## TBCA (Tubulin-specific chaperone A) in Macaca mulatta

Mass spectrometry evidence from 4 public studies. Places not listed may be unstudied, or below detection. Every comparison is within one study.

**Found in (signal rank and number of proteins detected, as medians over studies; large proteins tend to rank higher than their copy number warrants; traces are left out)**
  entorhinal cortex; #640 of 1300 (1 study)
  seminal plasma; #980 of 1600 (1 study)

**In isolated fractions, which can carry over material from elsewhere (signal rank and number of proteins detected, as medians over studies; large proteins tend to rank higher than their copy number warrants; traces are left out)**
  prefrontal cortex, heat-stable fraction; #180 of 1200 (1 study)

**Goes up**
  albumin-depleted amniotic fluid from pregnant rhesus macaques | gestation day 110 vs day 85 | 1.5x (n=7)
  albumin-depleted amniotic fluid from pregnant rhesus macaques | gestation day 135 vs day 85 | 1.7x (n=7)